## AP-1 complex subunit gamma-1 (apl4) in Schizosaccharomyces pombe

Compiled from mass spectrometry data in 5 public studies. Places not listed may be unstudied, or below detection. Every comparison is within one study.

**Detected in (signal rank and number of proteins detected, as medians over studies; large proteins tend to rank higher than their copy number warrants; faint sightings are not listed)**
- cultured cells [#820 of 2400 (4 studies, 620 to 1500)]

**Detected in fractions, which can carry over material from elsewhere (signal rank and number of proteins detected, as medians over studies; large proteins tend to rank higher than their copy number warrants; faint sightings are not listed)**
- cultured cells, culture medium [#820 of 2800 (1 study)]

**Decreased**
- phosphate starvation for 12 h vs phosphate-replete medium, in culture medium of Schizosaccharomyces pombe cells grown in defined synthetic medium for 12 h: 1.6× (n=3)